Saraf (Store-operated calcium entry-associated regulatory factor) in Rattus norvegicus [Q6AYN2]

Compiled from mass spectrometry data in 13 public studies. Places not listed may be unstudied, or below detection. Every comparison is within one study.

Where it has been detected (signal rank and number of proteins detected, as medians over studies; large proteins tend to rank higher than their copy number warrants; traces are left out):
  spinal cord | no. 2200 of 6200 (3 studies, 1500 to 2900)
  trigeminal ganglion | no. 2200 of 4800 (1 study)
  liver | no. 3200 of 5900 (2 studies, 3000 to 3500)
  cardiomyocytes | no. 3300 of 5500 (1 study)
  submandibular gland | no. 3200 of 4700 (1 study)
  heart | no. 4000 of 6700 (1 study)
  glomerulus | no. 3900 of 6200 (1 study)
  neurointermediate lobe of pituitary | no. 4200 of 6800 (1 study)

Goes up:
  angiotumoroids of primary rat breast tumor cells co-cultured with adipose-derived microvascular fragments in low-attachment culture vs spheroids of rat adipose-derived microvascular fragments grown in low-attachment culture | angiotumoroid (tumor cells plus microvascular fragments) vs microvascular fragment spheroid | 2.2x (n=4)

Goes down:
  membrane-enriched fraction of rat L6 myoblast cell line differentiated into myotubes | 7-day myotubes vs undifferentiated myoblasts | 1.4x (n=3)